## At5g27410 (Branched-chain-amino-acid aminotransferase-like protein 2) in Arabidopsis thaliana [Q9ASR4]

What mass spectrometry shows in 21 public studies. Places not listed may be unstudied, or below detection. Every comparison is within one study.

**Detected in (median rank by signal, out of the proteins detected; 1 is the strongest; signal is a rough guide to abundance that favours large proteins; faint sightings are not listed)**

* root	#1800 of 6600 (5 studies, 1500 to 3100)
* seedling	#2100 of 4900 (10 studies, middle half 1800 to 2700)
* whole plant	#2100 of 4300 (2 studies, 1700 to 2500)
* seed	#4900 of 7800 (1 study)

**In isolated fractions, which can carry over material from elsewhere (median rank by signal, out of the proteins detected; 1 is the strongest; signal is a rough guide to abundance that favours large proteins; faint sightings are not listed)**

* hypocotyl, cytosol	#700 of 2900 (1 study)

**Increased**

* seeds of Arabidopsis thaliana Col-0; 48 h vs 26 h after imbibition: 4-fold (n=3)
* seeds of Arabidopsis thaliana accession Col-0; imbibed (48 h) vs after-ripened seeds, monosomal fraction: 4.7-fold (n=3)
* seeds of Arabidopsis thaliana accession Col-0; imbibed (48 h) vs freshly harvested seeds, polysomal fraction: 4.3-fold (n=3)
* Arabidopsis thaliana plants; carbon starvation vs control with carbon, in atg5 knockout: 1.5-fold (n=4)

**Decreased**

* seeds of Arabidopsis thaliana accession Cvi-0 vs seeds of Arabidopsis thaliana accession Col-0; Cvi-0 vs Col-0, imbibed seeds, monosomal fraction: 4.6-fold (n=3)
* seeds of Arabidopsis thaliana accession Cvi-0 vs seeds of Arabidopsis thaliana accession Col-0; Cvi-0 vs Col-0, imbibed seeds, polysomal fraction: 4.9-fold (n=3)
* whole seedlings of Arabidopsis thaliana Col-0 grown 3 days in the dark; 24 h white light vs 0 h (etiolated): 1.7-fold (n=3)
* whole seedlings of Arabidopsis thaliana Col-0 grown 3 days in the dark; 48 h white light vs 0 h (etiolated): 2.3-fold (n=3)
* whole seedlings of Arabidopsis thaliana Col-0 grown 3 days in the dark; 72 h white light vs 0 h (etiolated): 2.6-fold (n=3)
* whole seedlings of Arabidopsis thaliana Col-0 grown 3 days in the dark; 96 h white light vs 0 h (etiolated): 2.8-fold (n=3)